# Small ribosomal subunit protein mS46 (rsm28) in Neurospora crassa

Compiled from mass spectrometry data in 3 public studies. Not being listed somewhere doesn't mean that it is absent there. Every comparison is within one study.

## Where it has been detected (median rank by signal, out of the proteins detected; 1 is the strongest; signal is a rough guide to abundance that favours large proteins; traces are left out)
- mycelium | #780 of 3600 (1 study)
- cultured cells | #750 of 3200 (2 studies, 620 to 890)
- conidia | #1500 of 3600 (1 study)